## C4B63_2g551 (Eukaryotic translation initiation factor 4E-1) in Trypanosoma cruzi

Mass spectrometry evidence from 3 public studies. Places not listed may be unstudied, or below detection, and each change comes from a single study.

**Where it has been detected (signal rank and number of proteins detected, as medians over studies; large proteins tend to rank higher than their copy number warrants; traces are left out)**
• cultured cells — rank 640 of 3200 (1 study)
• cultured cells (Trypanosoma cruzi with Rattus norvegicus) — rank 700 of 3100 (1 study)
• trypomastigotes — rank 970 of 2300 (1 study)

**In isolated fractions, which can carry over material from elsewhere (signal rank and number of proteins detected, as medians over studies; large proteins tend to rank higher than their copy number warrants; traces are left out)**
• cultured cells, soluble fraction — rank 490 of 2000 (1 study)

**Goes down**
• Trypanosoma cruzi Sylvio X10 metacyclic trypomastigotes purified from culture vs Trypanosoma cruzi Sylvio X10 epimastigotes from axenic culture; metacyclic trypomastigotes vs epimastigotes: 2-fold (n=4)